## Trypanosoma cruzi Tc00.1047053511825.220 – Alanine--tRNA ligase

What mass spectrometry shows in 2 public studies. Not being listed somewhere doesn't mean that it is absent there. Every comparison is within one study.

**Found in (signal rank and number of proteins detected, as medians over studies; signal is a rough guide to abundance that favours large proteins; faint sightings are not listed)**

* epimastigotes — rank 620 of 7500 (1 study)
* trypomastigotes — rank 650 of 3400 (1 study)
* amastigotes — rank 960 of 4700 (1 study)
* cultured cells — rank 1200 of 1900 (1 study)

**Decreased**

* amastigote vs epimastigote stage — Trypanosoma cruzi CL Brener parasites — 1.9× (n=8)